CD630_26270 (UPF0237 protein CD630_26270), Clostridioides difficile

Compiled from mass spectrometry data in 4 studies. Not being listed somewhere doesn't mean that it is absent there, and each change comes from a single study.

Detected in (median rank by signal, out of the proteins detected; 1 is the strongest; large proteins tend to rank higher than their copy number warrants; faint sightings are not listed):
• cultured cells	no. 400 of 1600 (3 studies, 210 to 700)
• cultured cells (Clostridioides difficile with Agathobacter rectalis)	no. 860 of 1700 (1 study)

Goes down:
• Clostridioides difficile 630 grown anaerobically in mGAM medium | co-culture with Agathobacter rectalis vs mono-culture | 3x (n=4)
• spores of Clostridioides difficile 630 vs vegetative cells of Clostridioides difficile 630 grown in culture | spores vs vegetative cells | 5.5x (n=3)